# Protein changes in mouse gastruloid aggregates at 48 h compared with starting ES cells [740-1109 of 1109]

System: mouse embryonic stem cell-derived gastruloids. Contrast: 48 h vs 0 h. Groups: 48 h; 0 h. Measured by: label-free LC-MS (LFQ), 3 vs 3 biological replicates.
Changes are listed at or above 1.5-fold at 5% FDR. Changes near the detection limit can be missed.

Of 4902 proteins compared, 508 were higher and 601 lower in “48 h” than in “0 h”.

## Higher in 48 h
Gene,Protein name,Factor,q
Rrn3,RNA polymerase I-specific transcription initiation factor RRN3,1.7x,0.001
Degs1,Sphingolipid delta(4)-desaturase DES1,1.7x,0.01
Arhgap32,Rho GTPase-activating protein 32,1.7x,0.001
Chd1,Chromodomain-helicase-DNA-binding protein 1,1.7x,0.0004
Fdps,Farnesyl pyrophosphate synthase,1.7x,4e-05
Drosha,Ribonuclease 3,1.7x,0.01
Thy1,Thy-1 membrane glycoprotein,1.7x,0.02
Appbp2,Amyloid protein-binding protein 2,1.7x,0.002
Snap47,Synaptosomal-associated protein 47,1.7x,0.0006
Smpdl3b,Acid sphingomyelinase-like phosphodiesterase 3b,1.7x,0.002
Tfe3,Transcription factor E3,1.7x,0.01
Usp19,Ubiquitin carboxyl-terminal hydrolase 19,1.7x,0.0002
Aen,Apoptosis-enhancing nuclease,1.7x,0.001
Bnip3l,BCL2/adenovirus E1B 19 kDa protein-interacting protein 3-like,1.7x,0.005
Cyp20a1,Cytochrome P450 20A1,1.7x,0.006
Commd9,COMM domain-containing protein 9,1.7x,0.02
Srrt,Serrate RNA effector molecule homolog,1.7x,4e-05
Clptm1,Putative lipid scramblase CLPTM1,1.7x,0.002
Rbbp4,Histone-binding protein RBBP4,1.7x,5e-05
Cbfb,Core-binding factor subunit beta,1.7x,0.005
Psmf1,Proteasome inhibitor PI31 subunit,1.7x,0.001
Sos1,Son of sevenless homolog 1,1.7x,0.003
Lamtor1,Ragulator complex protein LAMTOR1,1.7x,0.0003
Cand2,Cullin-associated NEDD8-dissociated protein 2,1.6x,0.0003
Pm20d1,N-fatty-acyl-amino acid synthase/hydrolase PM20D1,1.6x,0.05
Prkar1a,cAMP-dependent protein kinase type I-alpha regulatory subunit,1.6x,0.0004
Ecd,Protein ecdysoneless homolog,1.6x,0.0006
Dhcr24,Delta(24)-sterol reductase,1.6x,0.002
Lamtor5,Ragulator complex protein LAMTOR5,1.6x,0.02
Phf20,PHD finger protein 20,1.6x,0.01
Stag2,Cohesin subunit SA-2,1.6x,0.0002
Ccdc86,Coiled-coil domain-containing protein 86,1.6x,0.0009
Spty2d1,Protein SPT2 homolog,1.6x,0.01
Pgd,"6-phosphogluconate dehydrogenase, decarboxylating",1.6x,6e-05
Atad1,Outer mitochondrial transmembrane helix translocase,1.6x,0.0002
Uhrf1,E3 ubiquitin-protein ligase UHRF1,1.6x,6e-05
Syf2,Pre-mRNA-splicing factor SYF2,1.6x,0.002
Tp53bp1,TP53-binding protein 1,1.6x,0.0002
Daxx,Death domain-associated protein 6,1.6x,0.001
Ss18,Protein SSXT,1.6x,0.0007
Bag3,BAG family molecular chaperone regulator 3,1.6x,0.0003
Jmjd1c,Probable JmjC domain-containing histone demethylation protein 2C,1.6x,0.0003
Skp2,S-phase kinase-associated protein 2,1.6x,0.007
Vamp7,Vesicle-associated membrane protein 7,1.6x,0.006
Plcd1,"1-phosphatidylinositol 4,5-bisphosphate phosphodiesterase delta-1",1.6x,0.003
Ubqln2,Ubiquilin-2,1.6x,0.0007
Dido1,Death-inducer obliterator 1,1.6x,0.0002
Pcyox1,Prenylcysteine oxidase 1,1.6x,0.0003
Cep43,Centrosomal protein 43,1.6x,0.007
Sik3,Serine/threonine-protein kinase SIK3,1.6x,0.004
Kpna2,Importin subunit alpha-1,1.6x,0.0001
Rida,2-iminobutanoate/2-iminopropanoate deaminase,1.6x,0.002
Nt5c3a,Cytosolic 5'-nucleotidase 3A,1.6x,0.008
Med23,Mediator of RNA polymerase II transcription subunit 23,1.6x,0.001
Cbl,E3 ubiquitin-protein ligase CBL,1.6x,0.0006
Cdv3,Protein CDV3,1.6x,0.0004
Toe1,Target of EGR1 protein 1,1.6x,0.0002
Hm13,Signal peptide peptidase,1.6x,0.03
Znf281,Zinc finger protein 281,1.6x,0.0003
Fntb,Protein farnesyltransferase subunit beta,1.6x,0.03
Sf3b4,Splicing factor 3B subunit 4,1.6x,0.0003
Zyg11b,Protein zyg-11 homolog B,1.6x,0.04
Ubap2,Ubiquitin-associated protein 2,1.6x,8e-05
Znf771,Zinc finger protein 771,1.6x,0.01
Prmt1,Protein arginine N-methyltransferase 1,1.6x,1e-05
Klhl13,Kelch-like protein 13,1.6x,0.005
Maged2,Melanoma-associated antigen D1,1.6x,0.006
Polr1d,DNA-directed RNA polymerases I and III subunit RPAC2,1.6x,0.001
Timm23,Mitochondrial import inner membrane translocase subunit Tim23,1.6x,0.002
Ankrd17,Ankyrin repeat domain-containing protein 17,1.6x,0.0001
Mettl1,tRNA (guanine-N(7)-)-methyltransferase,1.6x,0.001
Yap1,Transcriptional coactivator YAP1,1.6x,0.0008
Pcyox1l,Prenylcysteine oxidase 1-like,1.6x,0.0009
Psme1,Proteasome activator complex subunit 1,1.6x,0.0006
Tpt1,Translationally-controlled tumor protein,1.6x,0.0001
Rpusd4,"Pseudouridylate synthase RPUSD4, mitochondrial",1.6x,0.01
Ina,Alpha-internexin,1.6x,0.006
Hdlbp,Vigilin,1.6x,8e-05
Rragb,Ras-related GTP-binding protein B,1.6x,0.001
Tsr2,Pre-rRNA-processing protein TSR2 homolog,1.6x,0.002
Tfg,PB1 domain-containing protein,1.6x,8e-05
Grsf1,G-rich sequence factor 1,1.6x,0.006
Pde12,"2',5'-phosphodiesterase 12",1.6x,0.01
Raver1,Ribonucleoprotein PTB-binding 1,1.6x,0.0001
Nrbp1,Nuclear receptor-binding protein,1.6x,0.009
Ybx1,Y-box-binding protein 1,1.6x,0.007
Med16,Mediator of RNA polymerase II transcription subunit 16,1.6x,0.003
Anapc11,Anaphase-promoting complex subunit 11,1.6x,0.01
Itpa,Inosine triphosphate pyrophosphatase,1.6x,0.0003
Ppil3,Peptidyl-prolyl cis-trans isomerase-like 3,1.6x,0.0007
Dnmt3l,DNA (cytosine-5)-methyltransferase 3-like,1.6x,0.0002
Lamp1,Lysosome-associated membrane glycoprotein 1,1.6x,0.0003
Cds2,Phosphatidate cytidylyltransferase 2,1.6x,0.03
Rangrf,Ran guanine nucleotide release factor,1.6x,0.01
Wipi2,WD repeat domain phosphoinositide-interacting protein 2,1.6x,0.003
Wdr77,Methylosome protein WDR77,1.6x,0.0002
Pmm1,Phosphomannomutase 1,1.6x,0.0004
Edrf1,Erythroid differentiation-related factor 1,1.6x,0.002
Eya3,Protein phosphatase EYA3,1.6x,0.01
Ssna1,Microtubule nucleation factor SSNA1,1.6x,0.01
Smarcd1,SWI/SNF-related matrix-associated actin-dependent regulator of chromatin subfamily D member 1,1.6x,0.0001
Med7,Mediator of RNA polymerase II transcription subunit 7,1.6x,0.004
Abcf3,ATP-binding cassette sub-family F member 3,1.6x,0.002
Tpm2,Tpm2 protein,1.5x,0.005
Cdk1,Cyclin-dependent kinase 1,1.5x,0.0001
Tor3a,Torsin-3A,1.5x,0.03
Camsap3,Calmodulin-regulated spectrin-associated protein 3,1.5x,0.001
Ldb1,LIM domain-binding protein 1,1.5x,0.005
Map1s,Microtubule-associated protein 1S,1.5x,0.0002
Mkln1,Muskelin,1.5x,0.005
Mplkip,M-phase-specific PLK1-interacting protein,1.5x,0.03
Scd2/Scd3,Stearoyl-CoA desaturase 2,1.5x,0.007
Poldip3,Polymerase delta-interacting protein 3,1.5x,0.0004
Txlng,Gamma-taxilin,1.5x,0.0006
Lin28a,Protein lin-28 homolog A,1.5x,5e-05
Naf1,H/ACA ribonucleoprotein complex non-core subunit NAF1,1.5x,0.003
Csde1,Cold shock domain-containing protein E1,1.5x,0.0001
G3bp1,Ras GTPase-activating protein-binding protein 1,1.5x,2e-05
Tbce,Tubulin-specific chaperone E,1.5x,0.005
Riok2,Serine/threonine-protein kinase RIO2,1.5x,0.001
Rnf25,E3 ubiquitin-protein ligase RNF25,1.5x,0.01
Sec11a,Signal peptidase complex catalytic subunit SEC11A,1.5x,0.0008
Smn1,Survival motor neuron protein,1.5x,0.006
Eloc,Elongin-C,1.5x,0.002
Sin3b,Paired amphipathic helix protein Sin3b,1.5x,0.02
Bax,Apoptosis regulator BAX,1.5x,0.0006
Txnrd3,Thioredoxin reductase 3,1.5x,0.02
Pea15,Astrocytic phosphoprotein PEA-15,1.5x,0.006
Ing3,Inhibitor of growth protein 3,1.5x,0.04
Ctdnep1,CTD nuclear envelope phosphatase 1,1.5x,0.04
Mtcl1,Microtubule cross-linking factor 1,1.5x,0.002
Iba57,"Iron-sulfur cluster assembly factor IBA57, mitochondrial",1.5x,0.03
Pgap1,GPI inositol-deacylase,1.5x,0.006
Slain2,SLAIN motif-containing protein 2,1.5x,0.02
Oat,"Ornithine aminotransferase, mitochondrial",1.5x,0.0003
Elob,Elongin-B,1.5x,0.002
Oxa1l,Mitochondrial inner membrane protein OXA1L,1.5x,0.01
Hypk,Huntingtin-interacting protein K,1.5x,0.002
Dhps,Deoxyhypusine synthase,1.5x,0.003
Lonp2,"Lon protease homolog 2, peroxisomal",1.5x,0.02
Vamp3/Vamp2,Vesicle-associated membrane protein 3,1.5x,0.01
Rexo2,"Oligoribonuclease, mitochondrial",1.5x,0.005
Akap9,A-kinase anchor protein 9,1.5x,0.02
Spats2,Spermatogenesis-associated serine-rich protein 2,1.5x,0.004
Twf2,Twinfilin-2,1.5x,0.001
Mapk14,Mitogen-activated protein kinase 14,1.5x,0.002
Pcyt2,Ethanolamine-phosphate cytidylyltransferase,1.5x,0.0006
Cdh1,Cadherin-1,1.5x,0.0002
Igf2bp3,Insulin-like growth factor 2 mRNA-binding protein 3,1.5x,0.0001
Apoo,MICOS complex subunit Mic26,1.5x,0.005
Trir,Telomerase RNA component interacting RNase,1.5x,0.002
Kdm2a,Lysine-specific demethylase 2A,1.5x,0.003

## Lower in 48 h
Symbol,Name,Factor,q
Upp1,Uridine phosphorylase 1,1.8x,4e-05
Septin9,Septin-9,1.8x,3e-05
Myo1e,Unconventional myosin-Ie,1.8x,0.0002
Amt,"Aminomethyltransferase, mitochondrial",1.8x,6e-05
Ralb,Ras-related protein Ral-B,1.8x,0.0001
Ethe1,"Persulfide dioxygenase ETHE1, mitochondrial",1.8x,0.001
Gfpt2,Glutamine--fructose-6-phosphate aminotransferase [isomerizing] 2,1.8x,4e-05
Cenpv,Centromere protein V,1.8x,0.0006
Ppig,Peptidyl-prolyl cis-trans isomerase G,1.8x,0.002
Ckap4,Cytoskeleton-associated protein 4,1.8x,2e-05
Srsf11,Serine and arginine-rich splicing factor 11,1.8x,0.0002
Slc7a6,Y+L amino acid transporter 2,1.8x,0.02
Znf655,Zinc finger protein 655,1.8x,0.002
Gdi1,Rab GDP dissociation inhibitor alpha,1.8x,6e-05
Lima1,LIM domain and actin-binding protein 1,1.8x,0.0004
Sun1,SUN domain-containing protein 1,1.8x,9e-05
Coasy,Bifunctional coenzyme A synthase,1.8x,0.0002
Map2k6,Dual specificity mitogen-activated protein kinase kinase 6,1.8x,0.002
Ilk,Scaffold protein ILK,1.8x,0.001
Gcdh,"Glutaryl-CoA dehydrogenase, mitochondrial",1.8x,0.0001
Nfu1,"NFU1 iron-sulfur cluster scaffold homolog, mitochondrial",1.8x,0.0002
Nt5c3b,7-methylguanosine phosphate-specific 5'-nucleotidase,1.8x,0.0005
Ndufaf7,"Protein arginine methyltransferase NDUFAF7, mitochondrial",1.8x,0.003
Pcbp3,Poly(rC)-binding protein 3,1.8x,0.005
Hip1r,Huntingtin-interacting protein 1-related protein,1.8x,0.005
Lgals1,Galectin-1,1.8x,0.0003
Sipa1l2,Signal-induced proliferation-associated 1-like protein 2,1.8x,0.03
Pkn1,Serine/threonine-protein kinase N1,1.8x,0.006
Pnkp,Bifunctional polynucleotide phosphatase/kinase,1.7x,0.001
Wdr76,WD repeat-containing protein 76,1.7x,0.0001
Vat1,Synaptic vesicle membrane protein VAT-1 homolog,1.7x,0.0003
Tamm41,"Phosphatidate cytidylyltransferase, mitochondrial",1.7x,0.002
Rnf113a2,Ring finger protein 113A2,1.7x,0.003
Rpl13a,Large ribosomal subunit protein uL13,1.7x,0.0002
Cers2,Ceramide synthase 2,1.7x,0.005
Plcb4,Phosphoinositide phospholipase C,1.7x,0.02
Agtrap,Type-1 angiotensin II receptor-associated protein,1.7x,0.003
Slc38a4,Sodium-coupled neutral amino acid transporter 4,1.7x,0.01
Irf2bpl,Probable E3 ubiquitin-protein ligase IRF2BPL,1.7x,0.001
Cyb5r1,NADH-cytochrome b5 reductase 1,1.7x,0.002
Ranbp17,Ran-binding protein 17,1.7x,0.0003
2310022A10Rik,Uncharacterized protein C19orf47 homolog,1.7x,0.003
Phgdh,D-3-phosphoglycerate dehydrogenase,1.7x,0.001
Kdm3b,Lysine-specific demethylase 3B,1.7x,0.0003
Cdk5,Cyclin-dependent kinase 5,1.7x,0.002
Cnn2,Calponin-2,1.7x,0.0007
Bcat1,"Branched-chain-amino-acid aminotransferase, cytosolic",1.7x,0.0001
Git1,ARF GTPase-activating protein GIT1,1.7x,0.0002
Alpl,"Alkaline phosphatase, tissue-nonspecific isozyme",1.7x,0.01
Alg13,UDP-N-acetylglucosamine transferase subunit ALG13,1.7x,0.01
Eed,Polycomb protein EED,1.7x,6e-05
Ivd,"Isovaleryl-CoA dehydrogenase, mitochondrial",1.7x,0.004
Etfa,"Electron transfer flavoprotein subunit alpha, mitochondrial",1.7x,2e-05
Mipep,Mitochondrial intermediate peptidase,1.7x,0.003
Blvra,Biliverdin reductase A,1.7x,0.0005
Rbmx2,"RNA-binding motif protein, X-linked 2",1.7x,0.02
Ech1,"Delta(3,5)-Delta(2,4)-dienoyl-CoA isomerase, mitochondrial",1.7x,0.04
Apip,Methylthioribulose-1-phosphate dehydratase,1.7x,0.0003
Pigu,GPI-anchor transamidase component PIGU,1.7x,0.003
Cryzl1,Quinone oxidoreductase-like protein 1,1.7x,0.01
Golga3,Golgin subfamily A member 3,1.7x,0.003
Lasp1,LIM and SH3 domain protein 1,1.7x,0.0002
Rnpep,Aminopeptidase B,1.7x,0.0003
Gna13,Guanine nucleotide-binding protein subunit alpha-13,1.7x,0.0002
Rpl18,Large ribosomal subunit protein eL18,1.7x,0.0005
Acot9/Acot10,"Acyl-coenzyme A thioesterase 9, mitochondrial",1.7x,0.004
Capn1,Calpain-1 catalytic subunit,1.7x,0.0008
Hook2,Protein Hook homolog 2,1.7x,0.01
Ufl1,E3 UFM1-protein ligase 1,1.7x,0.0001
Anxa6,Annexin A6,1.7x,6e-06
Esf1,ESF1 homolog,1.7x,8e-05
Pex1,Peroxisomal ATPase PEX1,1.7x,0.01
Fkbp6,Inactive peptidyl-prolyl cis-trans isomerase FKBP6,1.7x,0.002
Ldhb,L-lactate dehydrogenase B chain,1.7x,0.0003
Rbpj,Recombining binding protein suppressor of hairless,1.7x,2e-05
Gpt2,Alanine aminotransferase 2,1.7x,0.001
Dnttip1,Deoxynucleotidyltransferase terminal-interacting protein 1,1.7x,0.007
Atp1b1,Sodium/potassium-transporting ATPase subunit beta-1,1.7x,0.0003
Arfgef1,Brefeldin A-inhibited guanine nucleotide-exchange protein 1,1.7x,0.004
Nars1,"Asparagine--tRNA ligase, cytoplasmic",1.7x,0.0001
Ergic1,Endoplasmic reticulum-Golgi intermediate compartment protein 1,1.7x,0.0004
Mprip,Myosin phosphatase Rho-interacting protein,1.7x,0.0005
Q91V76,Ester hydrolase C11orf54 homolog,1.7x,0.01
Colgalt1,Procollagen galactosyltransferase 1,1.7x,0.0005
Stmn2,Stathmin-2,1.7x,0.001
Aco1,Cytoplasmic aconitate hydratase,1.7x,0.0002
Plscr1,Phospholipid scramblase 1,1.7x,0.002
Cyrib,CYFIP-related Rac1 interactor B,1.7x,4e-05
Glod4,Glyoxalase domain-containing protein 4,1.7x,0.0001
Parp2,Poly [ADP-ribose] polymerase 2,1.7x,0.0007
Asah1,Acid ceramidase,1.7x,0.0002
Aldh6a1,"Methylmalonate-semialdehyde/malonate-semialdehyde dehydrogenase [acylating], mitochondrial",1.7x,0.0003
Hars2,"Histidine--tRNA ligase, mitochondrial",1.7x,0.01
Vezf1,Vascular endothelial zinc finger 1,1.6x,0.02
Hmgcl,"Hydroxymethylglutaryl-CoA lyase, mitochondrial",1.6x,0.0002
Flad1,FAD synthase,1.6x,0.003
Taco1,Translational activator of cytochrome c oxidase 1,1.6x,0.0006
Ctsa,Lysosomal protective protein,1.6x,0.0005
Hirip3,HIRA-interacting protein 3,1.6x,0.001
Hdhd2,Haloacid dehalogenase-like hydrolase domain-containing protein 2,1.6x,0.0007
Dppa5a,Developmental pluripotency-associated protein 5A,1.6x,0.03
Gars1,Glycine--tRNA ligase,1.6x,0.0002
Rpe,Ribulose-phosphate 3-epimerase,1.6x,0.002
Sec16a,Protein transport protein Sec16A,1.6x,0.0002
Vcpip1,Deubiquitinating protein VCPIP1,1.6x,0.004
Tcea3,Transcription elongation factor A protein 3,1.6x,0.001
Hk2,Hexokinase-2,1.6x,0.0003
Osbpl11,Oxysterol-binding protein-related protein 11,1.6x,0.003
Pecr,Peroxisomal trans-2-enoyl-CoA reductase,1.6x,0.001
Suclg2,"Succinate--CoA ligase [GDP-forming] subunit beta, mitochondrial",1.6x,0.0002
Mdp1,Magnesium-dependent phosphatase 1,1.6x,0.02
Brca1,Breast cancer type 1 susceptibility protein homolog,1.6x,0.0005
Chchd10,CHCH domain-containing protein,1.6x,0.02
Kat7,Histone acetyltransferase KAT7,1.6x,0.0001
Iars2,"Isoleucine--tRNA ligase, mitochondrial",1.6x,5e-05
Plekhf2,Pleckstrin homology domain-containing family F member 2,1.6x,0.0006
Ccdc43,Coiled-coil domain-containing protein 43,1.6x,0.007
Arih2,E3 ubiquitin-protein ligase ARIH2,1.6x,0.0008
Septin1,Septin-1,1.6x,0.004
Oxnad1,Oxidoreductase NAD-binding domain-containing protein 1,1.6x,0.002
Map7d2,MAP7 domain-containing protein 2,1.6x,0.01
Anp32a,Acidic leucine-rich nuclear phosphoprotein 32 family member A,1.6x,2e-05
Aarsd1,Alanyl-tRNA editing protein Aarsd1,1.6x,0.0001
Uri1,Unconventional prefoldin RPB5 interactor,1.6x,0.0009
Lars1,"Leucine--tRNA ligase, cytoplasmic",1.6x,9e-06
Sdhc,"Succinate dehydrogenase cytochrome b560 subunit, mitochondrial",1.6x,0.005
Kntc1,Kinetochore-associated protein 1,1.6x,0.0002
Gpatch8,G patch domain-containing protein 8,1.6x,0.002
Cisd3,"CDGSH iron-sulfur domain-containing protein 3, mitochondrial",1.6x,0.02
Ctsl,Procathepsin L,1.6x,0.006
Rpl28,Large ribosomal subunit protein eL28,1.6x,0.0004
Nfxl1,"Nuclear transcription factor, X-box binding-like 1",1.6x,0.02
Herc4,Probable E3 ubiquitin-protein ligase HERC4,1.6x,6e-05
Kdm4a,Lysine-specific demethylase 4A,1.6x,0.02
Suclg1,"Succinate--CoA ligase [ADP/GDP-forming] subunit alpha, mitochondrial",1.6x,0.0001
Mars2,"Methionine--tRNA ligase, mitochondrial",1.6x,0.006
Itpr1,"Inositol 1,4,5-trisphosphate-gated calcium channel ITPR1",1.6x,0.001
Them6,Protein THEM6,1.6x,0.02
Lamb1,Laminin subunit beta-1,1.6x,0.001
Pak4,Serine/threonine-protein kinase PAK 4,1.6x,0.002
Lrpap1,Alpha-2-macroglobulin receptor-associated protein,1.6x,0.0003
Pgs1,"CDP-diacylglycerol--glycerol-3-phosphate 3-phosphatidyltransferase, mitochondrial",1.6x,0.006
Lancl1,Glutathione S-transferase LANCL1,1.6x,0.0009
Phaf1,Phagosome assembly factor 1,1.6x,0.003
Lmnb2,Lamin-B2,1.6x,0.0003
Adar,Double-stranded RNA-specific adenosine deaminase,1.6x,0.007
Ogdhl,"2-oxoglutarate dehydrogenase-like, mitochondrial",1.6x,0.0001
Nit1,Deaminated glutathione amidase,1.6x,0.002
Acadm,"Medium-chain specific acyl-CoA dehydrogenase, mitochondrial",1.6x,6e-05
5730455P16Rik,Protein Njmu-R1,1.6x,0.03
Grtp1,Growth hormone-regulated TBC protein 1,1.6x,0.005
Lrba,Lipopolysaccharide-responsive and beige-like anchor protein,1.6x,0.007
Pds5b,Sister chromatid cohesion protein PDS5 homolog B,1.6x,0.0001
Ndufs8,"NADH dehydrogenase [ubiquinone] iron-sulfur protein 8, mitochondrial",1.6x,0.0003
Fam25a,Protein FAM25A,1.6x,0.03
Taf1,Transcription initiation factor TFIID subunit 1,1.6x,0.006
Prdx5,"Peroxiredoxin-5, mitochondrial",1.6x,0.0004
Wdr5,WD repeat-containing protein 5,1.6x,0.0002
Pakap,PALM2-AKAP2 fusion protein,1.6x,0.03
Fbxl20,F-box/LRR-repeat protein 20,1.6x,0.006
Rpl36,Large ribosomal subunit protein eL36,1.6x,6e-05
Sfn,14-3-3 protein sigma,1.6x,0.0006
Usp9x,Ubiquitin carboxyl-terminal hydrolase 9X,1.6x,6e-05
Orc1,Origin recognition complex subunit 1,1.6x,0.0002
Hspa1a/Hspa1b,Heat shock 70 kDa protein 1A,1.6x,0.004
Sod2,"Superoxide dismutase [Mn], mitochondrial",1.6x,0.001
Itgav,Integrin alpha-V,1.6x,0.007
Pawr,PRKC apoptosis WT1 regulator protein,1.6x,0.01
H2ax,Histone H2AX,1.6x,0.007
U2surp,U2 snRNP-associated SURP motif-containing protein,1.6x,0.0002
Pura,Transcriptional activator protein Pur-alpha,1.6x,0.0008
Jade1,Protein Jade-1,1.5x,0.0004
Bms1,"BMS1 homolog, ribosome assembly protein (Yeast)",1.5x,9e-05
Sntb2,Beta-2-syntrophin,1.5x,0.002
Ndufs1,"NADH-ubiquinone oxidoreductase 75 kDa subunit, mitochondrial",1.5x,0.0001
Anxa5,Annexin A5,1.5x,0.003
Plxnb2,Plexin-B2,1.5x,0.01
Pigt,GPI-anchor transamidase component PIGT,1.5x,0.03
Rufy3,Protein RUFY3,1.5x,0.02
Nt5c,"5'(3')-deoxyribonucleotidase, cytosolic type",1.5x,0.008
Vps45,Vacuolar protein sorting-associated protein 45,1.5x,0.02
Fcho2,F-BAR domain only protein 2,1.5x,0.006
Top3b,DNA topoisomerase 3-beta-1,1.5x,0.0003
Hint2,Adenosine 5'-monophosphoramidase HINT2,1.5x,0.003
Smtn,Smoothelin,1.5x,0.01
Nmt2,Glycylpeptide N-tetradecanoyltransferase 2,1.5x,0.0004
Brd3,Bromodomain-containing protein 3,1.5x,0.002
Oas1a,2'-5'-oligoadenylate synthase 1A,1.5x,0.01
Pank4,4'-phosphopantetheine phosphatase,1.5x,0.02
Nup210,Nuclear pore membrane glycoprotein 210,1.5x,0.003
Jup,Junction plakoglobin,1.5x,0.002
Brd4,Bromodomain-containing protein 4,1.5x,0.0002
Macf1,"Microtubule-actin cross-linking factor 1, isoforms 1/2/3/4",1.5x,0.0004
N4bp2,NEDD4-binding protein 2-like 2,1.5x,0.01
Gtf2b,Transcription initiation factor IIB,1.5x,0.0006
Cenpu,Centromere protein U,1.5x,0.02
Nucb2,Nucleobindin-2,1.5x,0.01
Ercc2,General transcription and DNA repair factor IIH helicase subunit XPD,1.5x,0.01
Suz12,Polycomb protein Suz12,1.5x,0.0002
Ndc1,Nucleoporin NDC1,1.5x,0.0004
Wdtc1,WD and tetratricopeptide repeats protein 1,1.5x,0.001
Grpel2,"GrpE protein homolog 2, mitochondrial",1.5x,0.03
Ubr7,Putative E3 ubiquitin-protein ligase UBR7,1.5x,0.0006
Golga4,Golgin subfamily A member 4,1.5x,0.02
Cox7c,"Cytochrome c oxidase subunit 7C, mitochondrial",1.5x,0.007
Engase,Cytosolic endo-beta-N-acetylglucosaminidase,1.5x,0.007
Baiap2,BAR/IMD domain-containing adapter protein 2,1.5x,0.002
Rpl19,Large ribosomal subunit protein eL19,1.5x,0.04
Slc12a4,Solute carrier family 12 member 4,1.5x,0.02
Ddx21,Nucleolar RNA helicase 2,1.5x,0.0004
Acadsb,"Short/branched chain specific acyl-CoA dehydrogenase, mitochondrial",1.5x,0.002
QNG1,Queuosine 5'-phosphate N-glycosylase/hydrolase,1.5x,0.005
Spg21,Maspardin,1.5x,0.02
Ddx46,Probable ATP-dependent RNA helicase DDX46,1.5x,0.003
Gna11,Guanine nucleotide-binding protein subunit alpha-11,1.5x,0.003
Pigg,"Phosphatidylinositol glycan anchor biosynthesis, class G",1.5x,0.03
Eif1a,Eukaryotic translation initiation factor 1A,1.5x,0.003
Wdr70,WD repeat-containing protein 70,1.5x,0.003